arcD Arginine/ornithine antiporter, Pseudomonas aeruginosa [P18275]

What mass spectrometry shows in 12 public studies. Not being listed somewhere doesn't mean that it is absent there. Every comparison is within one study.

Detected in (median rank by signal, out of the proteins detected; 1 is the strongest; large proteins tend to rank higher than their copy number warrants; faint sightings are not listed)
• cultured cells (Pseudomonas aeruginosa with Pseudomonas phage WCHPA-P1)	#340 of 3400 (1 study)
• cultured cells	#1300 of 3500 (8 studies, middle half 1000 to 1700)
• cultured cells (Pseudomonas aeruginosa with Pseudomonas phage phiKZ)	#1600 of 3000 (2 studies, 1400 to 1800)
• intracellular in epithelial cells (Pseudomonas aeruginosa with Homo sapiens)	#2200 of 4200 (1 study)

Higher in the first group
• hydrogen peroxide (2 h) vs untreated 2 h control — Pseudomonas aeruginosa clinical isolate LESB58 grown in cation-adjusted Mueller-Hinton broth — 2.5-fold (n=4)

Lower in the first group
• carbenicillin (4 h) vs untreated 4 h control — Pseudomonas aeruginosa clinical isolate LESB58 grown in cation-adjusted Mueller-Hinton broth — 1.7-fold (n=4)
• phiKZ infection (5 min) vs uninfected, without Juk — Pseudomonas aeruginosa cells grown in culture — 1.6-fold (n=3)
• nutrient-replete growth vs 48 h nitrogen starvation — Pseudomonas aeruginosa UCBPP-PA14 cells in MOPS minimal medium — 7.5-fold (n=4)
• 10 µM D3 vs DMSO — Pseudomonas aeruginosa PAO1 cells — 1.7-fold (n=4)

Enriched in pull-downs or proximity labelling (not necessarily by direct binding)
• DXPS-ABP 1 adduct pull-down vs biotin control — pull-downs from Pseudomonas aeruginosa PAO1 lysate with immobilized DXPS-ABP 1 adducts — 2.5-fold (n=3, technical repeats)